== Yarrowia lipolytica RPL17 (Note:Similar to RPL17 Large ribosomal subunit protein uL22 (Yarrowia lipolytica (strain CLIB 122 / E 150))) [YALI_ATCC20460_C006180.1] ==

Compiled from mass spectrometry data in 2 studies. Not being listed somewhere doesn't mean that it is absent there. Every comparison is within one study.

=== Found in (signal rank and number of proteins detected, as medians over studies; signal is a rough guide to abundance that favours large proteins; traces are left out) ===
• cultured cells; #200 of 4300 (2 studies, 92 to 310)

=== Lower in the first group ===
• 29 h vs 8 h, in Yarrowia lipolytica W29 cells in a time-course culture: 1.5-fold (n=2)
• 50 h vs 8 h, in Yarrowia lipolytica W29 cells in a time-course culture: 1.8-fold (n=3)